**Iffo1 Intermediate filament family orphan 1, Rattus norvegicus**

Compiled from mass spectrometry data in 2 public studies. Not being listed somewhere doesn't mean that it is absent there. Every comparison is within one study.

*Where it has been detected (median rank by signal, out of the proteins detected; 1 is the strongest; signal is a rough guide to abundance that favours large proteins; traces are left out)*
INS-1E cells: no. 5300 of 10000 (1 study)

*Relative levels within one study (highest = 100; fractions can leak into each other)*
fractions of INS-1E cells: nucleus 100, cytoplasm 81, whole 41

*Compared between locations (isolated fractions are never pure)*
defect callus with scaffold vs contralateral bone, non-diabetic rats, 21 days, in femoral bone tissue of rats: 3.8× lower (n=4)
defect callus with scaffold vs contralateral bone, diabetic rats, 21 days, in femoral bone tissue of rats: 2.9× lower (n=4)
cytoplasm vs total lysate, in Rattus norvegicus INS-1E cells: 1.5× higher (n=3)
nucleus vs total lysate, in Rattus norvegicus INS-1E cells: 2.3× higher (n=3)